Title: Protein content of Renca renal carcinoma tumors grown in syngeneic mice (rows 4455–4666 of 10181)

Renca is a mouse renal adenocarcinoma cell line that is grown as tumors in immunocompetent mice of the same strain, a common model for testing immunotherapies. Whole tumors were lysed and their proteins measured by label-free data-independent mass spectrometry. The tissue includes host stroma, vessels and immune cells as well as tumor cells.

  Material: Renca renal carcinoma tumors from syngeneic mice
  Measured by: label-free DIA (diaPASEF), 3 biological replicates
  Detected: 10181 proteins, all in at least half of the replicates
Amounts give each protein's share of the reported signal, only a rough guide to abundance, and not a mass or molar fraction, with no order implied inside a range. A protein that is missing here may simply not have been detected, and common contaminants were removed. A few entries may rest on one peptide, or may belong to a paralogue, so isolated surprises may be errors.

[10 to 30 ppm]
Acyl-CoA-binding domain-containing protein 6 (Acbd6); N-acyl-aromatic-L-amino acid amidohydrolase (carboxylate-forming) (Acy3); Adhesion G protein-coupled receptor A1 (Adgra1); Type-1 angiotensin II receptor-associated protein (Agtrap); AP-5 complex subunit sigma-1 (Ap5s1); AP-5 complex subunit zeta-1 (Ap5z1); Amyloid beta A4 precursor protein-binding family B member 1-interacting protein (Apbb1ip); ADP-ribosylation factor GTPase-activating protein 3 (Arfgap3); Rho GTPase-activating protein 23 (Arhgap23); Sarcoplasmic/endoplasmic reticulum calcium ATPase regulator ARLN (Arln); Arf-GAP with SH3 domain, ANK repeat and PH domain-containing protein 2 (Asap2).
ATPase family AAA domain-containing protein 2 (Atad2); Autophagy-related protein 101 (Atg101); Serine-protein kinase ATM (Atm); Phospholipid-transporting ATPase IF (Atp11b); Renin receptor (Atp6ap2); Beta-1,4-galactosyltransferase 7 (B4galt7); Bromodomain adjacent to zinc finger domain protein 1A (Baz1a); Apoptosis regulator Bcl-2 (Bcl2); Biogenesis of lysosome-related organelles complex 1 subunit 4 (Bloc1s4); BMP-2-inducible protein kinase (Bmp2k); Membrane protein BRI3 (Bri3).
F-box/WD repeat-containing protein 1A (Btrc); Calcium-binding protein 39-like (Cab39l); Calpain-7 (Capn7); Coiled-coil domain-containing protein 167 (Ccdc167); Girdin (Ccdc88a); Cyclin-T1 (Ccnt1); CD48 antigen (Cd48); Complement component C1q receptor (Cd93); Cell division cycle 7-related protein kinase (Cdc7); Cadherin-16 (Cdh16); Rab proteins geranylgeranyltransferase component A 1 (Chm).
Charged multivesicular body protein 6 (Chmp6); CLIP-associating protein 1 (Clasp1); H(+)/Cl(-) exchange transporter 3 (Clcn3); N-acylneuraminate cytidylyltransferase (Cmas); Carboxymethylenebutenolidase homolog (Cmbl); CCR4-NOT transcription complex subunit 11 (Cnot11); Carboxypeptidase N subunit 2 (Cpn2); Casein kinase I isoform gamma-3 (Csnk1g3); Cysteine and glycine-rich protein 2 (Csrp2); RNA polymerase II subunit A C-terminal domain phosphatase (Ctdp1); Cytochrome P450 4B1 (Cyp4b1).
Disheveled-associated activator of morphogenesis 1 (Daam1); Dystroglycan 1 (Dag1); Lariat debranching enzyme (Dbr1); DDB1- and CUL4-associated factor 10 (Dcaf10); DDB1- and CUL4-associated factor 13 (Dcaf13); ATP-dependent DNA helicase DDX31 (Ddx31); ATP-dependent RNA helicase DDX51 (Ddx51); Probable ATP-dependent RNA helicase DDX52 (Ddx52); Diablo IAP-binding mitochondrial protein (Diablo); Protein C-mannosyl-transferase DPY19L1 (Dpy19l1); Dual specificity protein phosphatase 22 (Dusp22).
Enoyl-CoA hydratase domain-containing protein 3, mitochondrial (Echdc3); Enhancer of mRNA-decapping protein 3 (Edc3); ER degradation-enhancing alpha-mannosidase-like protein 3 (Edem3); Elongator complex protein 5 (Elp5); Band 4.1-like protein 1 (Epb41l1); Epsin-2 (Epn2); Endothelial cell-selective adhesion molecule (Esam); Protein FAM83H (Fam83h); Fibronectin type-III domain-containing protein 3A (Fndc3a); Large ribosomal subunit protein mL64 (Gadd45gip1); GRIP and coiled-coil domain-containing protein 2 (Gcc2).
Golgi to ER traffic protein 4 homolog (Get4); DNA replication complex GINS protein PSF2 (Gins2); Golgi-associated plant pathogenesis-related protein 1 (Glipr2); Golgi SNAP receptor complex member 2 (Gosr2); GPALPP motifs-containing protein 1 (Gpalpp1); Protein GPR108 (Gpr108); GRIP1-associated protein 1 (Gripap1); Gasdermin-C (Gsdmc); General transcription factor 3C polypeptide 1 (Gtf3c1); General transcription factor 3C polypeptide 5 (Gtf3c5); HEAT repeat-containing protein 5A (Heatr5a).
HEAT repeat-containing protein 5B (Heatr5b); HEAT repeat-containing protein 6 (Heatr6); E3 ubiquitin-protein ligase HECTD3 (Hectd3); Lymphocyte-specific helicase (Hells); Protein Hikeshi (Hikeshi); Hexokinase-3 (Hk3); Helicase-like transcription factor (Hltf); Homologous recombination OB-fold protein (Hrob); Interferon-activable protein 203 (Ifi203); Interferon-induced protein 44 (Ifi44); Interferon gamma receptor 1 (Ifngr1).
Intraflagellar transport protein 22 homolog (Ift22); Immunoglobulin kappa chain variable 6-17 (Igkv6-17); Interleukin-1 receptor accessory protein (Il1rap); U3 small nucleolar ribonucleoprotein protein IMP3 (Imp3); Phosphatidylinositol 3,4,5-trisphosphate 5-phosphatase 1 (Inpp5d); IQ calmodulin-binding motif-containing protein 1 (Iqcb1); Integrin alpha-6 (Itga6); Jupiter microtubule associated homolog 2 (Jpt2); BTB/POZ domain-containing adapter for CUL3-mediated RhoA degradation protein 3 (Kctd10); Kinesin-associated protein 3 (Kifap3); GTPase KRas (Kras).
Kynurenine--oxoglutarate transaminase 1 (Kyat1); LanC-like protein 2 (Lancl2); Protein lin-7 homolog A (Lin7a); G-protein coupled receptor-associated protein LMBRD2 (Lmbrd2); Leucine-rich repeat and calponin homology domain-containing protein 4 (Lrch4); Mitotic spindle assembly checkpoint protein MAD1 (Mad1l1); MARVEL domain-containing protein 1 (Marveld1); MAU2 chromatid cohesion factor homolog (Mau2); Calcium uniporter regulatory subunit MCUb, mitochondrial (Mcub); Mediator of RNA polymerase II transcription subunit 1 (Med1); Muskelin (Mkln1).
Target of rapamycin complex subunit LST8 (Mlst8); Neutrophil collagenase (Mmp8); Mortality factor 4-like protein 2 (Morf4l2); Unconventional myosin-Id (Myo1d); N-alpha-acetyltransferase 30 (Naa30); Nibrin (Nbn); Protein NipSnap homolog 1 (Nipsnap1); Nucleolar protein 16 (Nop16); Protein N-terminal asparagine amidohydrolase (Ntan1); NTF2-related export protein 2 (Nxt2); Out at first protein homolog (Oaf).
Ig heavy chain V region AC38 205.12 (P06330); Phosphofurin acidic cluster sorting protein 1 (Pacs1); p21-activated protein kinase-interacting protein 1 (Pak1ip1); Pre-B-cell leukemia transcription factor-interacting protein 1 (Pbxip1); Protocadherin beta-14 (Pcdhb14); Inactive tyrosine-protein kinase PEAK1 (Peak1); PHD finger protein 10 (Phf10); E3 SUMO-protein ligase PIAS2 (Pias2); Phosphatidylinositol 4,5-bisphosphate 3-kinase catalytic subunit gamma isoform (Pik3cg); Phosphatidylinositol 3-kinase regulatory subunit alpha (Pik3r1); Serine/threonine-protein kinase N2 (Pkn2).
Tissue-type plasminogen activator (Plat); Phospholipid phosphatase 3 (Plpp3); DNA polymerase epsilon catalytic subunit A (Pole); DNA polymerase epsilon subunit 3 (Pole3); DNA-directed RNA polymerase I subunit RPA43 (Polr1f); Suppressor of SWI4 1 homolog (Ppan); RelA-associated inhibitor (Ppp1r13l); Pre-mRNA-processing factor 39 (Prpf39); 26S proteasome non-ATPase regulatory subunit 10 (Psmd10); Protein-tyrosine kinase 2-beta (Ptk2b); Tyrosine-protein phosphatase non-receptor type 2 (Ptpn2).
Sperm motility kinase X (Q8C0X8); Retinoic acid early-inducible protein 1-beta (Raet1b); RNA-binding protein 27 (Rbm27); RNA-binding protein 38 (Rbm38); RNA-binding protein 5 (Rbm5); Proto-oncogene c-Rel (Rel); RAB11-binding protein RELCH (Relch); RING-box protein 2 (Rnf7); Rho-associated protein kinase 2 (Rock2); Ribose-5-phosphate isomerase (Rpia); Ribonuclease P protein subunit p25-like protein (Rpp25l).
Ribonuclease P protein subunit p38 (Rpp38); Active regulator of SIRT1 (Rps19bp1); NAD(P)H oxidoreductase RTN4IP1, mitochondrial (Rtn4ip1); Scavenger receptor class B member 1 (Scarb1); Secernin-3 (Scrn3); Selenoprotein K (Selenok); Signal-induced proliferation-associated protein 1 (Sipa1); Solute carrier family 15 member 4 (Slc15a4); Solute carrier family 2, facilitated glucose transporter member 3 (Slc2a3); Solute carrier family 35 member F6 (Slc35f6); Y+L amino acid transporter 2 (Slc7a6).
Probable RNA polymerase II nuclear localization protein SLC7A6OS (Slc7a6os); Ribosome biogenesis protein SLX9 homolog (Slx9); Structural maintenance of chromosomes protein 5 (Smc5); Structural maintenance of chromosomes protein 6 (Smc6); Sphingomyelin phosphodiesterase 3 (Smpd3); Alpha-1-syntrophin (Snta1); Sorting nexin-29 (Snx29); Extracellular superoxide dismutase [Cu-Zn] (Sod3); Mitochondrial inner membrane m-AAA protease component paraplegin (Spg7); Syntaxin-17 (Stx17); SURP and G-patch domain-containing protein 1 (Sugp1).
TBC1 domain family member 13 (Tbc1d13); TBC1 domain family member 8B (Tbc1d8b); TBC domain-containing protein kinase-like protein (Tbck); Transcription elongation factor, mitochondrial (Tefm); Testis-expressed protein 10 (Tex10); Dimethyladenosine transferase 1, mitochondrial (Tfb1m); TERF1-interacting nuclear factor 2 (Tinf2); Toll-like receptor 2 (Tlr2); Transmembrane and coiled-coil domain-containing protein 6 (Tmco6); Transmembrane protein 115 (Tmem115); Transmembrane protein 69 (Tmem69).
Two pore channel protein 2 (Tpcn2); Tumor protein p63-regulated gene 1-like protein (Tprg1l); EKC/KEOPS complex subunit Tprkb (Tprkb); TNF receptor-associated factor 2 (Traf2); Tripartite motif-containing protein 14 (Trim14); Tripartite motif-containing protein 3 (Trim3); tRNA (guanine(27)-N(2))-dimethyltransferase (Trmt1l); Tetratricopeptide repeat protein 39B (Ttc39b); Twisted gastrulation protein homolog 1 (Twsg1); Ubiquitin-associated domain-containing protein 2 (Ubac2); Ubiquitin-conjugating enzyme E2 A (Ube2a).
NEDD8-conjugating enzyme UBE2F (Ube2f); Ubiquitin-conjugating enzyme E2 G1 (Ube2g1); Ubiquitin-like protein 7 (Ubl7); Regulator of nonsense transcripts 2 (Upf2); Uroporphyrinogen-III synthase (Uros); Valine--tRNA ligase, mitochondrial (Vars2); Intermembrane lipid transfer protein VPS13A (Vps13a); Vacuolar protein sorting-associated protein 37C (Vps37c); WD repeat domain phosphoinositide-interacting protein 1 (Wipi1); Protein yippee-like 5 (Ypel5); Zinc finger CCCH domain-containing protein 14 (Zc3h14).
DBIRD complex subunit ZNF326 (Znf326); E3 ubiquitin-protein ligase ZNF598 (Znf598); Zinc finger protein 638 (Znf638).